## Plasma free fatty acids after phenylhydrazine in vitamin A deficient mice

Mice were fed a vitamin A deficient diet for 12 weeks, which reduces the supply of retinoid ligands for nuclear receptors. They then received either a single 1 mg dose of phenylhydrazine or a mock injection, and plasma was taken three days later. Phenylhydrazine oxidatively destroys red blood cells and drives stress erythropoiesis. The study was searching for fatty acids that act as natural ligands of the retinoid X receptor alpha (RXRA).

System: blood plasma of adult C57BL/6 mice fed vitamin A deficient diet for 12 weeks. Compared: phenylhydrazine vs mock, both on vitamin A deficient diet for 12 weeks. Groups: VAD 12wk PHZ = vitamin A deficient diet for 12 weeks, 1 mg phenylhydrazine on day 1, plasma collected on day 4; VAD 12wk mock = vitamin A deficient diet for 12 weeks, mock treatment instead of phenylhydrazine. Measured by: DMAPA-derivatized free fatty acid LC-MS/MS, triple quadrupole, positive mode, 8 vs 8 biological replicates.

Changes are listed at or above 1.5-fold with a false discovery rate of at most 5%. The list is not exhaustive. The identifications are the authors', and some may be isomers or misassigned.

Of 23 compounds compared, 4 were higher and none lower in “VAD 12wk PHZ” than in “VAD 12wk mock”.

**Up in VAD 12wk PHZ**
Metabolite	Fold	Replicates agreeing
FA 22:4	1.7x	8/8
FA 24:2	1.6x	8/8
FA 24:5	1.6x	8/8
FA 24:4	1.5x	8/8

The fatty acids that rose are all polyunsaturated and 22 to 24 carbons long. They include adrenic acid (22:4), and 24:4 and 24:5, which are very-long-chain elongation intermediates on the routes from 22-carbon polyunsaturated fatty acids to docosapentaenoic and docosahexaenoic acids. The increases are modest, under twofold. Each group of 8 replicates appears to be about 4 mice each measured twice, not 8 separate animals.